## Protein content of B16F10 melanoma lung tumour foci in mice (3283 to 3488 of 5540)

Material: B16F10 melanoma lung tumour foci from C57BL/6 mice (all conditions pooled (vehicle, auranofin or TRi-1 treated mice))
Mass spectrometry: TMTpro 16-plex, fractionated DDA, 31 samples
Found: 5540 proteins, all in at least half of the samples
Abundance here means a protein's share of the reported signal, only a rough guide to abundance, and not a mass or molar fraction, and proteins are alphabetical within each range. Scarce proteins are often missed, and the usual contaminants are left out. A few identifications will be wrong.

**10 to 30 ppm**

| Gene | Protein id | Protein |
| --- | --- | --- |
| Abat | P61922 | 4-aminobutyrate aminotransferase, mitochondrial |
| Abcc3 | B2RX12 | ATP-binding cassette sub-family C member 3 |
| Abhd4 | Q8VD66 | (Lyso)-N-acylphosphatidylethanolamine lipase |
| Acvrl1 | Q61288 | Activin receptor type-1-like |
| Adprs | Q8CG72 | ADP-ribosylhydrolase ARH3 |
| Akt1 | P31750 | RAC-alpha serine/threonine-protein kinase |
| Aldh1b1 | Q9CZS1 | Aldehyde dehydrogenase X, mitochondrial |
| Aldh5a1 | Q8BWF0 | Succinate-semialdehyde dehydrogenase, mitochondrial |
| Ankrd17 | Q99NH0 | Ankyrin repeat domain-containing protein 17 |
| Ano6 | Q6P9J9 | Anoctamin-6 |
| Apaf1 | O88879 | Apoptotic protease-activating factor 1 |
| Arhgap25 | Q8BYW1 | Rho GTPase-activating protein 25 |
| Arpc5l | Q9D898 | Actin-related protein 2/3 complex subunit 5-like protein |
| Atl2 | Q6PA06 | Atlastin-2 |
| Atp6v0a2 | P15920 | V-type proton ATPase 116 kDa subunit a 2 |
| Atxn3 | Q9CVD2 | Ataxin-3 |
| Bckdk | O55028 | Branched-chain alpha-ketoacid dehydrogenase kinase |
| Bcl10 | Q9Z0H7 | B-cell lymphoma/leukemia 10 |
| Bicd2 | Q921C5 | Protein bicaudal D homolog 2 |
| Bloc1s3 | Q5U5M8 | Biogenesis of lysosome-related organelles complex 1 subunit 3 |
| Brix1 | Q9DCA5 | Ribosome biogenesis protein BRX1 homolog |
| Bst1 | Q64277 | ADP-ribosyl cyclase/cyclic ADP-ribose hydrolase 2 |
| C1qbp | O35658 | Complement component 1 Q subcomponent-binding protein, mitochondrial |
| Casp6 | O08738 | Caspase-6 |
| Ccdc51 | Q3URS9 | Mitochondrial potassium channel |
| Cd40 | P27512 | Tumor necrosis factor receptor superfamily member 5 |
| Cds2 | Q99L43 | Phosphatidate cytidylyltransferase 2 |
| Chsy3 | Q5DTK1 | Chondroitin sulfate synthase 3 |
| Clns1a | Q61189 | Methylosome subunit pICln |
| Creg1 | O88668 | Protein CREG1 |
| Crtap | Q9CYD3 | Cartilage-associated protein |
| Cstf2t | Q8C7E9 | Cleavage stimulation factor subunit 2 tau variant |
| Ctsk | P55097 | Cathepsin K |
| Cwc27 | Q3TKY6 | Spliceosome-associated protein CWC27 homolog |
| Daam1 | Q8BPM0 | Disheveled-associated activator of morphogenesis 1 |
| Dab2 | P98078 | Disabled homolog 2 |
| Dbn1 | Q9QXS6 | Drebrin |
| Dctn5 | Q9QZB9 | Dynactin subunit 5 |
| Ddrgk1 | Q80WW9 | DDRGK domain-containing protein 1 |
| Dffa | O54786 | DNA fragmentation factor subunit alpha |
| Dglucy | Q8BH86 | D-glutamate cyclase, mitochondrial |
| Dnajc1 | Q61712 | DnaJ homolog subfamily C member 1 |
| Dnajc9 | Q91WN1 | DnaJ homolog subfamily C member 9 |
| Dnm1 | P39053 | Dynamin-1 |
| Dock8 | Q8C147 | Dedicator of cytokinesis protein 8 |
| Dpysl5 | Q9EQF6 | Dihydropyrimidinase-related protein 5 |
| Dtna | Q9D2N4 | Dystrobrevin alpha |
| Ear2 | P97425 | Eosinophil cationic protein 2 |
| Echdc2 | Q3TLP5 | Enoyl-CoA hydratase domain-containing protein 2, mitochondrial |
| Efr3a | Q8BG67 | Protein EFR3 homolog A |
| Eif2b2 | Q99LD9 | Translation initiation factor eIF2B subunit beta |
| Emg1 | O35130 | Ribosomal RNA small subunit methyltransferase NEP1 |
| Epn1 | Q80VP1 | Epsin-1 |
| Ergic1 | Q9DC16 | Endoplasmic reticulum-Golgi intermediate compartment protein 1 |
| Ethe1 | Q9DCM0 | Persulfide dioxygenase ETHE1, mitochondrial |
| Exoc6 | Q8R313 | Exocyst complex component 6 |
| Fam114a1 | Q9D281 | Protein Noxp20 |
| Fam91a1 | Q3UVG3 | Protein FAM91A1 |
| Fcgr2 | P08101 | Low affinity immunoglobulin gamma Fc region receptor II |
| Fhip2a | Q8CDM8 | FHF complex subunit HOOK interacting protein 2A |
| Fkbp6 | Q91XW8 | Inactive peptidyl-prolyl cis-trans isomerase FKBP6 |
| Fndc3a | Q8BX90 | Fibronectin type-III domain-containing protein 3A |
| Frmd8 | Q3UFK8 | FERM domain-containing protein 8 |
| Galm | Q8K157 | Galactose mutarotase |
| Gas7 | Q60780 | Growth arrest-specific protein 7 |
| Gcat | O88986 | 2-amino-3-ketobutyrate coenzyme A ligase, mitochondrial |
| Ggh | Q9Z0L8 | Gamma-glutamyl hydrolase |
| Gipc2 | Q9Z2H7 | PDZ domain-containing protein GIPC2 |
| Gmpr2 | Q99L27 | GMP reductase 2 |
| Gstm5 | P48774 | Glutathione S-transferase Mu 5 |
| Gtf3c4 | Q8BMQ2 | General transcription factor 3C polypeptide 4 |
| Gtpbp4 | Q99ME9 | GTP-binding protein 4 |
| Gtpbp8 | Q9CY28 | GTP-binding protein 8 |
| Hacd3 | Q8K2C9 | Very-long-chain (3R)-3-hydroxyacyl-CoA dehydratase 3 |
| Hm13 | Q9D8V0 | Signal peptide peptidase |
| Hs2st1 | Q8R3H7 | Heparan sulfate 2-O-sulfotransferase 1 |
| Iba57 | Q8CAK1 | Iron-sulfur cluster assembly factor IBA57, mitochondrial |
| Ifi205a | Q8CGE8 | Interferon-activable protein 205-A |
| Ik | Q9Z1M8 | Protein Red |
| Ikbkb | O88351 | Inhibitor of nuclear factor kappa-B kinase subunit beta |
| Ints1 | Q6P4S8 | Integrator complex subunit 1 |
| Ints3 | Q7TPD0 | Integrator complex subunit 3 |
| Ints5 | Q8CHT3 | Integrator complex subunit 5 |
| Ipo11 | Q8K2V6 | Importin-11 |
| Jcad | Q5DTX6 | Junctional cadherin 5-associated protein |
| Kdsr | Q6GV12 | 3-ketodihydrosphingosine reductase |
| Kgd4 | Q9CQX8 | Alpha-ketoglutarate dehydrogenase component 4 |
| Kif1b | Q60575 | Kinesin-like protein KIF1B |
| Klc4 | Q9DBS5 | Kinesin light chain 4 |
| Kynu | Q9CXF0 | Kynureninase |
| Larp4b | Q6A0A2 | La-related protein 4B |
| Lrch4 | Q921G6 | Leucine-rich repeat and calponin homology domain-containing protein 4 |
| Man2b2 | O54782 | Epididymis-specific alpha-mannosidase |
| Map3k20 | Q9ESL4 | Mitogen-activated protein kinase kinase kinase 20 |
| Map4k4 | P97820 | Mitogen-activated protein kinase kinase kinase kinase 4 |
| Map4k5 | Q8BPM2 | Mitogen-activated protein kinase kinase kinase kinase 5 |
| Max | P28574 | Protein max |
| Mettl1 | Q9Z120 | tRNA (guanine-N(7)-)-methyltransferase |
| Mff | Q6PCP5 | Mitochondrial fission factor |
| Mfn1 | Q811U4 | Mitofusin-1 |
| Mipep | A6H611 | Mitochondrial intermediate peptidase |
| Mki67 | E9PVX6 | Proliferation marker protein Ki-67 |
| Mlycd | Q99J39 | Malonyl-CoA decarboxylase, mitochondrial |
| Mmab | Q9D273 | Corrinoid adenosyltransferase MMAB |
| Mrpl21 | Q9D1N9 | Large ribosomal subunit protein bL21m |
| Mrpl24 | Q9CQ06 | Large ribosomal subunit protein uL24m |
| Mrpl46 | Q9EQI8 | Large ribosomal subunit protein mL46 |
| Mrpl47 | Q8K2Y7 | Large ribosomal subunit protein uL29m |
| Mrpl9 | Q99N94 | Large ribosomal subunit protein bL9m |
| Mrps15 | Q9DC71 | Small ribosomal subunit protein uS15m |
| Mrps18b | Q99N84 | Small ribosomal subunit protein mS40 |
| Mrps34 | Q9JIK9 | Small ribosomal subunit protein mS34 |
| Msra | Q9D6Y7 | Mitochondrial peptide methionine sulfoxide reductase |
| Mthfs | Q9D110 | 5-formyltetrahydrofolate cyclo-ligase |
| Mvk | Q9R008 | Mevalonate kinase |
| Naa35 | Q6PHQ8 | N-alpha-acetyltransferase 35, NatC auxiliary subunit |
| Nabp2 | Q8R2Y9 | SOSS complex subunit B1 |
| Ncbp2 | Q9CQ49 | Nuclear cap-binding protein subunit 2 |
| Nckap1l | Q8K1X4 | Nck-associated protein 1-like |
| Ndufaf3 | Q9JKL4 | NADH dehydrogenase [ubiquinone] 1 alpha subcomplex assembly factor 3 |
| Ndufb5 | Q9CQH3 | NADH dehydrogenase [ubiquinone] 1 beta subcomplex subunit 5, mitochondrial |
| Ndufs8 | Q8K3J1 | NADH dehydrogenase [ubiquinone] iron-sulfur protein 8, mitochondrial |
| Nhp2 | Q9CRB2 | H/ACA ribonucleoprotein complex subunit 2 |
| Nipsnap3b | Q9CQE1 | Protein NipSnap homolog 3B |
| Nostrin | Q6WKZ7 | Nostrin |
| Nubp2 | Q9R061 | Cytosolic Fe-S cluster assembly factor NUBP2 |
| Nudcd3 | Q8R1N4 | NudC domain-containing protein 3 |
| Nufip2 | Q5F2E7 | FMR1-interacting protein NUFIP2 |
| Nup214 | Q80U93 | Nuclear pore complex protein Nup214 |
| Nup35 | Q8R4R6 | Nucleoporin NUP35 |
| Osbpl1a | Q91XL9 | Oxysterol-binding protein-related protein 1 |
| Otud6b | Q8K2H2 | Deubiquitinase OTUD6B |
| Parvb | Q9ES46 | Beta-parvin |
| Pcbd2 | Q9CZL5 | Pterin-4-alpha-carbinolamine dehydratase 2 |
| Pggt1b | Q8BUY9 | Geranylgeranyl transferase type-1 subunit beta |
| Pih1d1 | Q9CQJ2 | PIH1 domain-containing protein 1 |
| Pla2g4a | P47713 | Cytosolic phospholipase A2 |
| Poglut2 | Q9JHP7 | Protein O-glucosyltransferase 2 |
| Polr2i | P60898 | DNA-directed RNA polymerase II subunit RPB9 |
| Ppp1r9b | Q6R891 | Neurabin-2 |
| Ppp4c | P97470 | Serine/threonine-protein phosphatase 4 catalytic subunit |
| Ppp4r1 | Q8K2V1 | Serine/threonine-protein phosphatase 4 regulatory subunit 1 |
| Ppwd1 | Q8CEC6 | Peptidylprolyl isomerase domain and WD repeat-containing protein 1 |
| Prkci | Q62074 | Protein kinase C iota type |
| Prkdc | P97313 | DNA-dependent protein kinase catalytic subunit |
| Psmg2 | Q9EST4 | Proteasome assembly chaperone 2 |
| Ptpmt1 | Q66GT5 | Phosphatidylglycerophosphatase and protein-tyrosine phosphatase 1 |
| Pus10 | Q9D3U0 | tRNA pseudouridine synthase Pus10 |
| Pwp1 | Q99LL5 | Periodic tryptophan protein 1 homolog |
| Rab11fip5 | Q8R361 | Rab11 family-interacting protein 5 |
| Rab13 | Q9DD03 | Ras-related protein Rab-13 |
| Rab43 | Q8CG50 | Ras-related protein Rab-43 |
| Rap2b | P61226 | Ras-related protein Rap-2b |
| Rb1cc1 | Q9ESK9 | RB1-inducible coiled-coil protein 1 |
| Rbm4/Rbm4b | Q8C7Q4 | RNA-binding protein 4 |
| Rdh11 | Q9QYF1 | Retinol dehydrogenase 11 |
| Ric8a | Q3TIR3 | Chaperone Ric-8A |
| Riox2 | Q8CD15 | Ribosomal oxygenase 2 |
| Rpf2 | Q9JJ80 | Ribosome production factor 2 homolog |
| Rufy3 | Q9D394 | Protein RUFY3 |
| Safb2 | Q80YR5 | Scaffold attachment factor B2 |
| Sdf2 | Q9DCT5 | Stromal cell-derived factor 2 |
| Selenos | Q9BCZ4 | Selenoprotein S |
| Setd1b | Q8CFT2 | Histone-lysine N-methyltransferase SETD1B |
| Sh3bp1 | P55194 | SH3 domain-binding protein 1 |
| Shc1 | P98083 | SHC-transforming protein 1 |
| Slc45a2 | P58355 | Membrane-associated transporter protein |
| Smad2 | Q62432 | Mothers against decapentaplegic homolog 2 |
| Smarcd1 | Q61466 | SWI/SNF-related matrix-associated actin-dependent regulator of chromatin subfamily D member 1 |
| Smpd4 | Q6ZPR5 | Sphingomyelin phosphodiesterase 4 |
| Smyd5 | Q3TYX3 | Protein-lysine N-trimethyltransferase SMYD5 |
| Snrpc | Q62241 | U1 small nuclear ribonucleoprotein C |
| Strn3 | Q9ERG2 | Striatin-3 |
| Stx4 | P70452 | Syntaxin-4 |
| Stxbp3 | Q60770 | Syntaxin-binding protein 3 |
| Sytl2 | Q99N50 | Synaptotagmin-like protein 2 |
| Syvn1 | Q9DBY1 | E3 ubiquitin-protein ligase synoviolin |
| Taf10 | Q8K0H5 | Transcription initiation factor TFIID subunit 10 |
| Tanc1 | Q0VGY8 | Protein TANC1 |
| Tbl1xr1 | Q8BHJ5 | F-box-like/WD repeat-containing protein TBL1XR1 |
| Tgoln1/Tgoln2 | Q62313 | Trans-Golgi network integral membrane protein 1 |
| Thoc3 | Q8VE80 | THO complex subunit 3 |
| Timm8a1 | Q9WVA2 | Mitochondrial import inner membrane translocase subunit Tim8 A |
| Tomm6 | Q9CQN3 | Mitochondrial import receptor subunit TOM6 homolog |
| Tor3a | Q9ER38 | Torsin-3A |
| Trappc2l | Q9JME7 | Trafficking protein particle complex subunit 2-like protein |
| Trim32 | Q8CH72 | E3 ubiquitin-protein ligase TRIM32 |
| Trpm1 | Q2TV84 | Transient receptor potential cation channel subfamily M member 1 |
| Ttc38 | A3KMP2 | Tetratricopeptide repeat protein 38 |
| Tubb1 | A2AQ07 | Tubulin beta-1 chain |
| Tulp3 | O88413 | Tubby-related protein 3 |
| Ube2b | P63147 | Ubiquitin-conjugating enzyme E2 B |
| Ugt1a6/Ugt1a9/Ugt1a2 | Q64435 | UDP-glucuronosyltransferase 1A6 |
| Usp25 | P57080 | Ubiquitin carboxyl-terminal hydrolase 25 |
| Usp28 | Q5I043 | Ubiquitin carboxyl-terminal hydrolase 28 |
| Vamp5 | Q9Z2P8 | Vesicle-associated membrane protein 5 |
| Vps45 | P97390 | Vacuolar protein sorting-associated protein 45 |
| Vti1b | O88384 | Vesicle transport through interaction with t-SNAREs homolog 1B |
| Yap1 | P46938 | Transcriptional coactivator YAP1 |
| Yars2 | Q8BYL4 | Tyrosine--tRNA ligase, mitochondrial |
| Yme1l1 | O88967 | ATP-dependent zinc metalloprotease YME1L1 |
| Zbtb20 | Q8K0L9 | Zinc finger and BTB domain-containing protein 20 |
| Zc3h15 | Q3TIV5 | Zinc finger CCCH domain-containing protein 15 |
| Zc3h4 | Q6ZPZ3 | Zinc finger CCCH domain-containing protein 4 |
| Znfx1 | Q8R151 | NFX1-type zinc finger-containing protein 1 |
| Zzef1 | Q5SSH7 | Zinc finger ZZ-type and EF-hand domain-containing protein 1 |